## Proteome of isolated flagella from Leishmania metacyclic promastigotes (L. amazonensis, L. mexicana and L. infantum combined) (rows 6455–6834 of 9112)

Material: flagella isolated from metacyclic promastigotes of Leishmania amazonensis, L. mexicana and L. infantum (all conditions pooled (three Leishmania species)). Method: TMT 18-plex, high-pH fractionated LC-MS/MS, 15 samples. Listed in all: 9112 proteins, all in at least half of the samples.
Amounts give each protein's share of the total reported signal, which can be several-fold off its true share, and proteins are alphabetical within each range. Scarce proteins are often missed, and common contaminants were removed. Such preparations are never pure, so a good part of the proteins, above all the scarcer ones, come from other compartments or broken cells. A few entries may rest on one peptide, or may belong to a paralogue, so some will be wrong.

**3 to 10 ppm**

| Gene | Protein id | Description |
| --- | --- | --- |
| 176 | 176 |  |
| ACT | Q9U1E8 | Actin |
| CGC20_0125 | A0A3S7X951 | COP-coated vesicle membrane protein gp25L, putative |
| CGC20_12200 | A0A504X7H9 | Uncharacterized protein |
| CGC20_13825 | A0A3Q8IEP5 | Hypothetical_protein_conserved |
| CGC20_14510 | A0A504XK72 | Sm protein F |
| CGC20_15080 | A0A504XFZ3 | Pex19 family protein |
| CGC20_1725 | A0A504XNK0 | Hypothetical_protein_conserved |
| CGC20_17295 | A0A504XMG4 | Metallopeptidase M24 family protein |
| CGC20_17860 | A0A504XYY6 | RPGR-interacting protein 1 first C2 domain-containing protein |
| CGC20_21475 | A0A504XGU3 | Protein kinase domain family protein |
| CGC20_21695 | A0A504X9U9 | Proteasome subunit beta |
| CGC20_22460 | A0A3S7WWG7 | Hypothetical_protein_conserved |
| CGC20_25280 | A0A504XQE7 | Nodulin-like family protein |
| CGC20_27375 | A0A504XZ02 | LAO/AO transport system ATPase |
| CGC20_27925 | A0A504X1E1 | RNA pol II accessory factor, Cdc73 family protein |
| CGC20_32995 | A0A3S7X0I8 | Stress responsive A/B Barrel Domain family protein |
| CGC20_33450 | A0A504XH66 | Protein kinase domain-containing protein |
| CGC20_39710 | A0A504Y3Z1 | Kinetoplast_polyadenylation/uridylation_factor_1/ GeneDB:LmjF.18.0010 |
| CGC20_5445 | A0A3S7X011 | Hypothetical_protein_conserved |
| CGC20_5925 | A0A504XZI7 | DDRGK domain family protein |
| CGC20_7245 | A0A504X746 | HECT-type E3 ubiquitin transferase |
| CGC20_7885 | A0A504X1S5 | AAA domain family protein |
| CGC20_9595 | A0A504XA96 | fructose-bisphosphatase |
| CGC20_9860 | A0A504Y8Q1 | Uncharacterized protein |
| CGC21_11055 | A0A504X0K3 | Uncharacterized protein |
| CGC21_13445 | E9BTU0 | Protein-tyrosine phosphatase 1-like protein |
| CGC21_20090 | A0A504X928 | Vps23 core domain family protein |
| CGC21_23250 | A0A504XDG2 | Uncharacterized protein |
| CGC21_23305 | A0A3Q8I8W6 | Uncharacterized protein |
| CGC21_23560 | A0A3S7WR58 | Zinc-binding dehydrogenase family protein |
| CGC21_25030 | A0A504XRS9 | RING-H2 zinc finger family protein |
| CGC21_27255 | A0A3S7X8I3 | ER membrane protein complex subunit 1 |
| CGC21_28970 | E9BL94 | Uncharacterized protein |
| CGC21_3110 | A0A504XZA0 | Glycosyl transferases group 1 family protein |
| CGC21_32525 | A0A504WZH0 | Uncharacterized protein |
| CGC21_35900 | A0A504XEY9 | HAD ATPase, P-type, IC family protein |
| CGC21_36655 | E9BA33 | SET domain family protein |
| CGC21_36985 | A0A3Q8IBW6 | tRNA(Phe) 7-[(3-amino-3-carboxypropyl)-4-demethylwyosine(37)-N(4)]-methyltransferase |
| CGC21_7640 | A0A3Q8IIQ5 | PIH1 domain-containing protein 1 |
| CUR178_00098 | A0A836KC45 | Dynein heavy chain |
| CUR178_00343 | A0A836KCC7 | 14-3-3 domain-containing protein |
| CUR178_00510 | A0A836GEC3 | Methionine synthase reductase |
| CUR178_01193 | A0A836G6X9 | Splicing factor 3B subunit 10 |
| CUR178_02543 | A0A836GGV5 | Peptidyl-prolyl cis-trans isomerase |
| CUR178_04467 | A0A836G4K9 | ATP-grasp domain-containing protein |
| dtd1 | Q4Q1E7 | D-aminoacyl-tRNA deacylase 1 |
| FT5 | A4HUF5 | Putative folate/biopterin transporter |
| GH5_00099 | A0A836I6A0 | Protein kinase domain-containing protein |
| GH5_02646 | A0A836L4D3 | G domain-containing protein |
| GH5_05429 | A0A836LE25 | Transmembrane protein |
| GH5_06727 | A0A836IW58 | Uncharacterized protein |
| GH5_06867 | A0A836IFQ3 | Rab-GAP TBC domain-containing protein |
| GH5_07907 | A0A836IXG0 | AAA+ ATPase domain-containing protein |
| GP63-2 | A0A088S3P8 | Leishmanolysin |
| GPI8 | Q4QE06 | Putative cysteine peptidase, Clan CD,family C13 |
| JIQ42_02364 | A0A836L1H0 | 18S rRNA aminocarboxypropyltransferase |
| JIQ42_03465 | A0A836HPI7 | Abnormal spindle-like microcephaly-associated protein ASH domain-containing protein |
| JIQ42_06523 | A0A836LA41 | DUF4211 domain-containing protein |
| JIQ42_08094 | A0A836IE81 |  |
| JIQ42_08398 | A0A836HTQ4 | Methyltransferase domain-containing protein |
| KLP-UP1 | Q6RIA5 | Uncharacterized protein KLP-UP1 |
| LBRM2904_13.1240 | A0A3P3Z183 | leucine--tRNA ligase |
| LBRM2904_13.1660 | A0A3P3Z1B8 | ATPase_family_associated_with_various_cellular_ac tivities_(AAA) |
| LBRM2904_18.1610 | A0A3P3Z3I4 | Plasma membrane ATPase |
| LBRM2904_21.0210 | A0A3P3Z5W3 | CHAT_domain_containing_protein |
| LBRM2904_26.2030 | A0A3P3Z9F7 | SUMO1/Ulp2 |
| LBRM_21_0440 | A4HBN6 | Cilia- and flagella-associated protein 20 |
| LBRM_23_1350 | A4HCZ6 | RPGR-interacting protein 1 first C2 domain-containing protein |
| LBRM_29_0120 | A4HH19 | C2 DOCK-type domain-containing protein |
| LBRM_29_0940 | A4HH98 | ADP ribosylation factor 3 |
| LBRM_31_3030 | A4HJQ6 | Uncharacterized protein |
| LDBPK_020330 | A0A451EJH2 | Casein kinase II, alpha chain, putative |
| LDBPK_041240 | E9B889 | Uncharacterized protein |
| LDBPK_044300 | E9BRM9 | AAA domain family protein |
| LDBPK_081130 | E9B9L3 | RING-type domain-containing protein |
| LDBPK_090780 | E9B9W5 | Uncharacterized protein |
| LDBPK_090940 | E9B9Y1 | Phospholipid transporting ATPase-like protein, putative |
| LDBPK_191470 | E9BED6 | Pre-RNA processing PIH1/Nop17, putative |
| LDBPK_201460 | E9BEU5 | Uncharacterized protein |
| LDBPK_281840 | E9BJQ5 | SMP-LTD domain-containing protein |
| LDBPK_291200 | E9BKR6 | Uncharacterized protein |
| LDBPK_291990 | E9BKZ6 | Uncharacterized protein |
| LDBPK_323310 | E9BP81 | OBG-type G domain-containing protein |
| LDBPK_330900 | E9BQ19 | Uncharacterized protein |
| LDBPK_354470 | A0A3S7X9V9 | Snf7, putative |
| LDBPK_363510 | E9BU60 | Uncharacterized protein |
| LDBPK_364800 | E9BUI8 | Uncharacterized protein |
| LdCL_040013500 | A0A3S5H5C7 | Uncharacterized protein |
| LdCL_110015900 | A0A3S5H6J4 | Inositol-1,4,5-trisphosphate (IP3) 5-phosphatase, putative |
| LdCL_110017800 | A0A3S7WRT4 | Organic solute transporter Ostalpha, putative |
| LdCL_150014200 | A0A3S7WTI0 | Methyltransferase/GDP dissociation inhibitor, putative |
| LdCL_170016300 | A0A3S7WUH9 | Formin, putative |
| LdCL_170017400 | A0A3S7WUI6 | Uncharacterized protein |
| LdCL_180018500 | A0A3Q8ID50 | C3H1-type domain-containing protein |
| LdCL_200007600 | A0A3Q8IAG2 | Midasin |
| LdCL_250021300 | A0A3Q8IGM4 | PUA domain/NOL1/NOP2/sun family, putative |
| LdCL_270009800 | A0A3S7X0F6 | Calpain-like cysteine peptidase, putative |
| LdCL_310037100 | A0A3S7X508 | Uncharacterized protein |
| LdCL_360022200 | A0A3Q8IFZ3 | Proteasome subunit alpha type |
| LDHU3_04.1080 | A0A6J8F6G0 | Serine_peptidase_Clan_S-_family_S54_putative/Gene DB:LmjF.04.0850 |
| LDHU3_10.1490 | A0A6J8F7D8 | Hypothetical_protein_conserved |
| LDHU3_13.1970 | A0A6J8FAL3 | Hypothetical_protein_conserved |
| LDHU3_23.1440 | A0A6J8FAU0 | Protein arginine methyltransferase NDUFAF7 |
| LDHU3_23.2220 | A0A6J8FEI1 | Ran-binding_protein_putative/GeneDB:LmjF.23.1400 |
| LDHU3_24.0550 | A0A6J8FB71 | Stealth protein CR3 conserved region 3 domain-containing protein |
| LDHU3_26.2340 | A0A6J8FDL0 | HEAT repeat-containing protein 1 |
| LDHU3_29.0030 | A0A6J8FFG1 | FACT complex subunit |
| LDHU3_34.5190 | A0A6J8FPC7 | Probable Zinc-ribbon domain-containing protein |
| LDHU3_35.1040 | A0A6J8FPA8 | fumarate reductase (NADH) |
| LDHU3_36.2510 | A0A6J8FT01 | ATP-dependent RNA helicase |
| LgM4147LRVhigh.03.00090.00510 | A0A1E1IND4 | Putative unspecified product |
| LgM4147LRVhigh.03.00090.00670 | A0A1E1INE2 | Amidohydrolase 3 domain-containing protein |
| LgM4147LRVhigh.07.00230.00170 | A0A1E1IPV8 | Cation-transporting ATPase, putative |
| LgM4147LRVhigh.20.00960.00020 | A0A1E1IVL5 | Pentacotripeptide-repeat region of PRORP domain-containing protein |
| LgM4147LRVhigh.24.01170.00730 | A0A1E1IZZ4 | EF-hand domain-containing protein |
| LgM4147LRVhigh.26.01280.00140 | A0A1E1IYW5 | Nitrilase, putative |
| LgM4147LRVhigh.32.01860.01260 | A0A1E1J3R2 | Uncharacterized protein |
| LgM4147LRVhigh.35.02240.00680 | A0A1E1J7F0 | Major vault protein |
| LINF_060016800 | A0A6L0WJ31 | Hypothetical_protein_-_conserved |
| LINF_070012200 | A0A6L0WT28 | Hypothetical_protein_-_conserved |
| LINF_070018400 | A0A6L0WT74 | Amino_acid_transporter_19_-_putative |
| LINF_120005700 | A0A6L0WUR4 | Hypothetical_protein_-_conserved |
| LINF_140012300 | A0A6L0WPX4 | Elongation of fatty acids protein |
| LINF_140021300 | A0A6L0WSD8 | Glutathione-S-transferase/glutaredoxin_-_putative |
| LINF_180015000 | A0A6L0X813 | Hypothetical_protein_-_conserved |
| LINF_210015300 | A0A6L0XCL8 | Hypothetical_protein_-_conserved |
| LINF_210016300 | A0A6L0XI33 | aspartate--tRNA ligase |
| LINF_220013000 | A0A6L0XP29 | Hypothetical_protein_-_conserved |
| LINF_250019000 | A0A6L0XFC0 | NPL4_family_-_putative |
| LINF_250020500 | A0A6L0XHW2 | Putative_intraflagellar_transport_protein_A1 |
| LINF_250023200 | A0A6L0XKM3 | Hypothetical_protein_-_conserved |
| LINF_250031100 | A0A6L0XRV1 | Hypothetical_protein_-_conserved |
| LINF_260017100 | A0A6L0XR25 | Aldo/keto_reductase_-_putative |
| LINF_260019900 | A0A6L0XGJ1 | Hypothetical_protein_-_conserved |
| LINF_280027300 | A0A6L0XT08 | Threonylcarbamoyl-AMP synthase |
| LINF_280039500 | A0A6L0XU73 | Glucosamine 6-phosphate N-acetyltransferase |
| LINF_290029400 | A0A6L0XIZ4 | tRNA-uridine aminocarboxypropyltransferase |
| LINF_300015700 | A0A6L0XVR4 | Ubiquitin_conjugation_factor_E4_B_-_putative |
| LINF_320006800 | A0A6L0XN11 | U2_small_nuclear_ribonucleoprotein_40K_-_putative |
| LINF_320011800 | A0A6L0XN56 | AKAP7_2'5'_RNA_ligase-like_domain/2'-5 '_RNA_ligase_superfamily_-_putative |
| LINF_340029000 | A0A6L0XU29 | Uncharacterized_conserved_protein_H4_(DUF2046)_-_ putative |
| LINF_340050300 | A0A6L0XPM2 | Hypothetical_protein_-_conserved |
| LINF_340050700 | A0A6L0Y094 | H/ACA ribonucleoprotein complex subunit |
| LINF_350047000 | A0A6L0XSC8 | Hypothetical_protein_-_conserved |
| LINF_360021400 | A0A6L0XTB2 | non-specific serine/threonine protein kinase |
| LINF_360042100 | A0A6L0XSF9 | Hypothetical_protein |
| LINJ_05_0180 | E9AG63 | Dihydrolipoamide acetyltransferase component of pyruvate dehydrogenase complex |
| LINJ_05_0590 | A4HSI1 | ATP-dependent RNA helicase |
| LINJ_07_0250 | A4HT59 | Pitrilysin-like metalloprotease |
| LINJ_08_0640 | A4HTL1 | Uncharacterized protein |
| LINJ_09_0570 | A4HTW6 | Uncharacterized protein |
| LINJ_13_0090 | A4HVE5 | Putative carboxypeptidase |
| LINJ_15_0130 | A4HWB0 | Putative ATP-dependent RNA helicase |
| LINJ_21_1050 | E9AGU9 | Uncharacterized protein |
| LINJ_21_1480 | A4HZC1 | Flagellar attachment zone protein 1 conserved domain-containing protein |
| LINJ_22_0940 | A4HZY3 | Metallo-beta-lactamase domain-containing protein |
| LINJ_24_1830 | E9AH83 | Uncharacterized protein |
| LINJ_29_0480 | A4I492 | Uncharacterized protein |
| LINJ_29_1570 | A4I4K9 | Uncharacterized protein |
| LINJ_30_3190 | A4I662 | Translocon-associated protein subunit beta |
| LINJ_32_2560 | A4I863 | Uncharacterized protein |
| LINJ_32_3960 | A4I8J9 | Uncharacterized protein |
| LINJ_34_3200 | A4IAA8 | hydroxyacylglutathione hydrolase |
| LINJ_34_3810 | A4IAG9 | Nucleolar protein family a member-like protein |
| LINJ_35_2840 | E9AHW4 | Uncharacterized protein |
| LINJ_35_3900 | A4IBS4 | T-complex protein 1 subunit eta |
| LINJ_36_0340 | A4ICV5 | Proteasome subunit beta |
| LINJ_36_0410 | A4ICU9 | Uncharacterized protein |
| LINJ_36_2590 | A4ICF2 | Uncharacterized protein |
| LINJ_36_4760 | A4IDN3 | Elongation factor-2 kinase-like protein |
| LINJ_36_6980 | E9AHZ9 | Uncharacterized protein |
| LMJF_03_0950 | E9ACP0 | Multicopper oxidase |
| LMJF_06_1240 | Q4QIV2 | FAD-binding domain-containing protein |
| LMJF_07_0850 | Q4QIK2 | E2 ubiquitin-conjugating enzyme |
| LMJF_11_0690 | Q4QH09 | Uncharacterized protein |
| LMJF_14_1200 | Q4QFL4 | Putative phosphatidylserine synthase |
| LMJF_23_0080 | Q4QBG8 | Uncharacterized protein |
| LMJF_25_1460 | Q4Q9U5 | EF-hand domain-containing family member C2 |
| LMJF_25_1860 | Q4Q9Q3 | TPM domain-containing protein |
| LMJF_26_1570 | Q4Q937 | Putative thimet oligopeptidase |
| LMJF_27_0150 | E9ACZ2 | C3H1-type domain-containing protein |
| LMJF_27_0210 | E9ACZ8 | Vacuolar iron transporter 1 |
| LMJF_30_1760 | Q4Q7B8 | TOG domain-containing protein |
| LMJF_30_1810 | Q4Q7B3 | Abnormal spindle-like microcephaly-associated protein ASH domain-containing protein |
| LMJF_30_2550 | Q4Q740 | Putative heat shock 70-related protein 1,mitochondrial |
| LMJF_32_0620 | Q4Q5M1 | Uncharacterized protein |
| LMJF_32_1230 | Q4Q5F9 | Putative ADP-ribosylation factor GTPase activating protein 1 |
| LMJF_32_2885 | Q4Q4Y6 | Uncharacterized protein |
| LMJF_34_2490 | Q4Q2U7 | Uncharacterized protein |
| LMJF_35_0200 | E9AEJ7 | Uncharacterized protein |
| LMJF_35_3310 | E9AFF5 | U2A'/phosphoprotein 32 family A C-terminal domain-containing protein |
| LMJF_35_4750 | E9AFV0 | Glyceraldehyde-3-phosphate dehydrogenase-like protein |
| LMJF_36_5280 | Q4Q0N4 | LisH domain-containing protein |
| LMXM_01_0070 | E9AJ93 | BSD domain-containing protein |
| LMXM_01_0140 | E9AJA0 | Uncharacterized protein |
| LMXM_01_0730 | E9AJG0 | C2 domain-containing protein |
| LMXM_02_0110 | E9AJH8 | Exportin-T |
| LMXM_03_0740 | E9AJV7 | Putative cytochrome c oxidase copper chaperone |
| LMXM_04_0120 | E9AJZ6 | Putative exosome complex exonuclease RRP40 |
| LMXM_04_0340 | E9AK16 | Putative ADP-ribosylation factor |
| LMXM_05_0720 | E9AKH8 | Phosphatase-like protein |
| LMXM_05_0840 | E9AKJ0 | Uncharacterized protein |
| LMXM_06_0840 | E9AKW2 | Exosome-associated protein 3 |
| LMXM_07_0810 | E9AL98 | Cytochrome b5-like protein |
| LMXM_08_0070 | E9AM85 | ASCH domain-containing protein |
| LMXM_08_0620 | E9AME1 | Uncharacterized protein |
| LMXM_08_1150 | E9AMI5 | Exocyst complex component Sec3 coiled-coil domain-containing protein |
| LMXM_08_29_1010 | E9ALX1 | Enoyl reductase (ER) domain-containing protein |
| LMXM_08_29_1030 | E9ALW9 | Uncharacterized protein |
| LMXM_08_29_1230 | E9ALV0 | Ancestral coatomer element 1 Sec16/Sec31 domain-containing protein |
| LMXM_08_29_1920 | E9ALN2 | Uncharacterized protein |
| LMXM_09_1400 | E9AMZ2 | Uncharacterized protein |
| LMXM_10_0050 | E9AN11 | MMS19 nucleotide excision repair protein |
| LMXM_11_0060 | E9ANF2 | non-specific serine/threonine protein kinase |
| LMXM_11_0710 | E9ANL6 | Uncharacterized protein |
| LMXM_11_0850 | E9ANM9 | AB hydrolase-1 domain-containing protein |
| LMXM_11_1370 | E9ANS4 | TRUD domain-containing protein |
| LMXM_12_0300 | E9ANV7 | SAC3/GANP/THP3 conserved domain-containing protein |
| LMXM_12_1110 | E9AP11 | J domain-containing protein |
| LMXM_13_0590 | E9AP83 | Mitochondrial carrier protein |
| LmxM_14_1100a_1 | E8NHN1 | WGS CADB00000000 data, contig 68 |
| LMXM_15_0240 | E9AQ25 | Putative nonspecific lipid-transfer protein (Putative sterol carrier protein) |
| LMXM_15_1020 | E9AQA1 | Putative farnesyl synthetase |
| LMXM_16_0320 | E9AQI9 | FHA domain-containing protein |
| LMXM_16_0470 | E9AQK5 | Amastin-like surface protein-like protein |
| LMXM_16_1140 | E9AQS4 | WW domain-containing protein |
| LMXM_16_1620 | E9AQX5 | Uncharacterized protein |
| LMXM_18_0060 | E9ARE3 | Transmembrane protein |
| LMXM_18_0440 | E9ARI1 | Putative phosphatidic acid phosphatase |
| LMXM_18_0650 | E9ARK3 | PA26 p53-induced protein (Sestrin) |
| LMXM_18_1310 | E9ARR5 | N-alpha-acetyltransferase 60 |
| LMXM_19_0110 | E9ARW2 | Clathrin light chain |
| LMXM_19_0580 | E9AS10 | C-CAP/cofactor C-like domain-containing protein |
| LMXM_19_0970 | E9AS47 | peptidylprolyl isomerase |
| LMXM_20_0130 | E9AUF3 | Phosphatidylinositol-4-phosphate 5-kinase related |
| LMXM_20_0660 | E9AUK9 | Putative serine/threonine protein phosphatase 2A regulatory subunit |
| LMXM_20_0800 | E9AUL8 | Uncharacterized protein |
| LMXM_20_1040 | E9AUP2 | Uncharacterized protein |
| LMXM_20_1500 | E9AUT9 | BRO1 domain-containing protein |
| LMXM_21_0600 | E9AV27 | Uncharacterized protein |
| LMXM_21_1230 | E9AVA7 | IP5PC-F beta-propeller domain-containing protein |
| LMXM_21_1605 | E9AVF5 | Transcription elongation factor-like protein |
| LMXM_22_0580 | E9AVP0 | Protein RER1 |
| LMXM_22_0910 | E9AVS3 | Pre-mRNA-splicing factor 18 |
| LMXM_22_1600 | E9AVZ2 | Putative ser/thr protein phosphatase |
| LMXM_23_0700 | E9AW85 | Cytochrome c oxidase copper chaperone |
| LMXM_23_0960 | E9AWA8 | Chitobiase/beta-hexosaminidase C-terminal domain-containing protein |
| LMXM_23_0980 | E9AWB0 | BAR domain-containing protein |
| LMXM_24_0970 | E9AWT8 | Uncharacterized protein |
| LMXM_24_1890 | E9AX34 | Cyclin 10 |
| LMXM_25_0760 | E9AXF4 | Uncharacterized protein |
| LMXM_25_0800 | E9AXF8 | DNL-type domain-containing protein |
| LMXM_25_1220 | E9AXK1 | RRM domain-containing protein |
| LMXM_25_1340 | E9AXL3 | Protein transport protein Sec24C |
| LMXM_26_0055 | E9AXY9 | Uncharacterized protein |
| LMXM_26_0740 | E9AY53 | Regulator of chromosome condensation |
| LMXM_26_1270 | E9AYA6 | J domain-containing protein |
| LMXM_26_1360 | E9AYB5 | Uncharacterized protein |
| LMXM_27_0370 | E9AYT9 | Uncharacterized protein |
| LMXM_27_0970 | E9AYZ8 | Putative ABC transporter |
| LMXM_27_2010 | E9AZA5 | Uncharacterized protein |
| LMXM_28_0270 | E9AZI8 | FAD synthase |
| LMXM_28_0460 | E9AZK6 | Uncharacterized protein |
| LMXM_28_2940 | E9B0B6 | PH domain-containing protein |
| LMXM_29_0200 | E9B0E3 | SAM domain-containing protein |
| LMXM_29_0430 | E9B0G8 | Sulfhydryl oxidase |
| LMXM_29_0520 | E9B0H7 | N-acetyltransferase B complex (NatB) non catalytic subunit |
| LMXM_29_0890 | E9B0L8 | Adenosine kinase |
| LMXM_29_0980 | E9B0M7 | Autophagy protein 5 (ATG5) |
| LMXM_29_1530 | E9B0S7 | Rad17 cell cycle checkpoint protein |
| LMXM_29_1560 | E9B0T0 | non-specific serine/threonine protein kinase |
| LMXM_29_1600 | E9B0T4 | Actin-like protein |
| LMXM_29_2700 | E9B142 | Leucine-rich repeat protein (LRRP) |
| LMXM_29_3025 | E9B176 | Uncharacterized protein |
| LMXM_29_3670 | E9B1E1 | SnoaL-like domain-containing protein |
| LMXM_30_0900 | E9B1P1 | Uncharacterized protein |
| LMXM_30_1160 | E9B1R3 | Leucine-rich repeat protein (LRRP) |
| LMXM_30_1990 | E9B1Z8 | Uncharacterized protein |
| LMXM_30_2260 | E9B227 | Putative aminopeptidase |
| LMXM_31_0340 | E9B2F5 | Uncharacterized protein |
| LMXM_31_0650 | E9B2I8 | A-kinase anchor protein 7-like phosphoesterase domain-containing protein |
| LMXM_31_0770 | E9B2K1 | Ribosome control protein 1 domain-containing protein |
| LMXM_31_0930 | E9B2L7 | Glucose-methanol-choline oxidoreductase N-terminal domain-containing protein |
| LMXM_31_1970 | E9B2X6 | 18S rRNA aminocarboxypropyltransferase |
| LMXM_31_2480 | E9B327 | Ubiquitin-like domain-containing protein |
| LMXM_31_3080 | E9B392 | Putative ABC transporter |
| LMXM_31_3380 | E9B3C1 | TRUD domain-containing protein |
| LMXM_31_3500 | E9B3D4 | START domain-containing protein |
| LMXM_32_0470 | E9B3M5 | Putative deoxyribodipyrimidine photolyase |
| LMXM_32_0970 | E9B3T0 | WW domain-containing protein |
| LMXM_32_2850 | E9B4C6 | D-alanyl-glycyl endopeptidase-like protein |
| LMXM_32_2880 | E9B4C9 | Uncharacterized protein |
| LMXM_32_3070 | E9B4E7 | Flagellar Member 8 |
| LMXM_33_0220 | E9B4J0 | GOLD domain-containing protein |
| LMXM_33_1100 | E9B4T1 | RRM domain-containing protein |
| LMXM_33_1990 | E9B4Y4 | Zeta toxin domain-containing protein |
| LMXM_33_2410 | E9B527 | Aminotransferase class IV |
| LMXM_33_2810 | E9B572 | Cytosolic carboxypeptidase-like protein 5 |
| LMXM_33_2870 | E9B578 | Putative ribosomal protein L3 |
| LMXM_33_3230 | E9B5B2 | RNA helicase |
| LMXM_33_3460 | E9B5D5 | C3H1-type domain-containing protein |
| LMXM_33_3720 | E9B5G3 | C2H2-type domain-containing protein |
| LMXM_33_4330 | E9B5M8 | Quinonoid dihydropteridine reductase |
| LMXM_34_0560 | E9B5T7 | Phosphatidylinositol-4-phosphate 5-kinase-like,putative |
| LMXM_34_0930 | E9B5X3 | Transmembrane protein |
| LMXM_34_1950 | E9B673 | ATP11 protein |
| LMXM_34_1980 | E9B676 | Uncharacterized protein |
| LMXM_34_2340 | E9B6B4 | Putative ribonuclease |
| LMXM_34_2850 | E9B6G4 | RNA polymerase-associated protein LEO1 |
| LMXM_34_3190 | E9B6J8 | Uncharacterized protein |
| LMXM_34_4000 | E9B6S8 | Protein kinase domain-containing protein |
| LMXM_34_4180 | E9B6U8 | Bardet-Biedl syndrome 1 N-terminal domain-containing protein |
| LMXM_36_0300 | E9ASE7 | Conserved NUDIX hydrolase protein |
| LMXM_36_0360 | E9ASF3 | ER membrane protein complex subunit 3 |
| LMXM_36_0530 | E9ASH0 | Protein phosphatase 2C-like protein |
| LMXM_36_0860 | E9ASK6 | mitogen-activated protein kinase kinase |
| LMXM_36_1660 | E9AST8 | Putative tRNA pseudouridine synthase A |
| LMXM_36_2230 | E9AT00 | Vacuolar protein sorting-associated protein 45-like protein |
| LMXM_36_2370 | E9AT14 | CCZ1/INTU/HSP4 first Longin domain-containing protein |
| LMXM_36_2650 | E9AT42 | Methyltransferase type 11 domain-containing protein |
| LMXM_36_2930 | E9AT71 | RING-type domain-containing protein |
| LMXM_36_3720 | E9ATF4 | NADH dehydrogenase [ubiquinone] 1 alpha subcomplex assembly factor 3 |
| LMXM_36_4200 | E9ATK4 | Arrestin-like N-terminal domain-containing protein |
| LMXM_36_4320 | E9ATL6 | C2 domain-containing protein |
| LMXM_36_5030 | E9ATT7 | Uncharacterized protein |
| LMXM_36_5070 | E9ATU1 | Uncharacterized protein |
| LMXM_36_5900 | E9AU25 | Putative aminoalcoholphosphotransferase |
| LMXM_36_6080 | E9AU43 | Putative rab-like GTPase activating protein |
| LMXM_36_6800 | E9AUB5 | UFL1 family protein |
| LPMP_190060 | A0A088RN35 | J domain-containing protein |
| LPMP_190970 | A0A088RQA6 | Mitochondrial carrier protein, putative |
| LPMP_230410 | A0A088RQU9 | NADP-dependent alcohol dehydrogenase, putative |
| LPMP_272220 | A0A088SD06 | Large ribosomal subunit protein uL11m |
| LPMP_282930 | A0A088RVH7 | Heat-shock protein hsp70, putative |
| LPMP_352030 | A0A088S415 | Oxidation resistance protein 1 |
| LSCM1_01725 | A0A836KE32 | Uncharacterized protein |
| LSCM1_02377 | A0A836KDF6 | SET domain-containing protein |
| LSCM1_02493 | A0A836GSS5 | Uncharacterized protein |
| LSCM1_02909 | A0A836HLL9 | Guide RNA associated protein, GAP2 |
| LSCM1_04057 | A0A836H2G3 | Uncharacterized protein |
| LSCM1_04759 | A0A836KL03 | Transmembrane protein |
| LSCM1_05189 | A0A836H1S7 | Cullin family profile domain-containing protein |
| LSCM1_05239 | A0A836G7V0 | U3 small nucleolar RNA-associated protein 13 C-terminal domain-containing protein |
| LSCM1_05521 | A0A836HHQ7 | Uncharacterized protein |
| LSCM1_05604 | A0A836KSX4 | Uncharacterized protein |
| LSCM1_06751 | A0A836KWZ5 | 5-oxoprolinase |
| LSCM1_07562 | A0A836HFZ3 | Protein kinase domain-containing protein |
| LSCM4_00416 | A0A836GVL3 | Snf7-like protein |
| LSCM4_02071 | A0A836KNX4 | Kinesin motor domain-containing protein |
| LSCM4_03589 | A0A836GX62 | RRM domain-containing protein |
| LSCM4_05637 | A0A836HQK4 | Protein kinase domain-containing protein |
| LSCM4_08034 | A0A836H851 | Phosphate carrier protein, mitochondrial-like protein |
| LtaPh_0103300 | A0A640KC98 | Poly(A) export protein, putative |
| LtaPh_0200300 | A0A640K7C1 | Uncharacterized protein |
| LtaPh_0402700 | A0A640K887 | Enoyl-[acyl-carrier-protein] reductase, mitochondrial |
| LtaPh_0500800 | A0A640K852 | Dynein light chain |
| LtaPh_0510351 | A0A640KEA5 | Dipeptidyl peptidase 3 |
| LtaPh_1507500 | A0A640KCG7 | non-specific serine/threonine protein kinase |
| LtaPh_1805800 | A0A640KFC8 | V-type proton ATPase subunit C |
| LtaPh_2207600 | A0A640KM82 | non-specific serine/threonine protein kinase |
| LtaPh_2516700 | A0A640KJM2 | Cilia- and flagella-associated protein 251 |
| LtaPh_2603700 | A0A640KPL1 | Regulator of Vps4 activity in the MVB pathway |
| LtaPh_2828700 | A0A640KRY6 | F-box domain-containing protein |
| LtaPh_2918800 | A0A640KM90 | Paraflagellar rod protein 1D, putative |
| LtaPh_2919900 | A0A640KMA4 | Fungal lipase-like domain-containing protein |
| LtaPh_2921351 | A0A640KLK8 | SAM-dependent methyltransferase RsmB-F/NOP2-type catalytic core domain-containing protein |
| LtaPh_2929600 | A0A640KM63 | Uncharacterized protein |
| LtaPh_3032800 | A0A640KTS6 | glutamate--tRNA ligase |
| LtaPh_3440800 | A0A640KSH5 | Non-specific serine/threonine protein kinase |
| LtaPh_3623900 | A0A640L0J7 | Glyceraldehyde-3-phosphate dehydrogenase |
| LtaPh_3630400 | A0A640KVH8 | Uncharacterized protein |
| LtaPh_3644200 | A0A640KV53 | Pre-mRNA-splicing factor Syf1/CRNKL1-like C-terminal HAT-repeats domain-containing protein |
| LtaPh_3669800 | A0A640KXQ3 | EF-hand domain-containing protein |
| LtaPh_9902301 | A0A640L205 | Leishmanolysin |
| M1LPA1 | M1LPA1 | Putative spermidine synthase 1 |
| meta | O43987 | Meta 1 protein |
| Q1PCI3 | Q1PCI3 | Beta tubulin |
| Q6S4R4 | Q6S4R4 | Alpha tubulin |
| SGT | Q4Q720 | Putative small glutamine-rich tetratricopeptide repeat protein |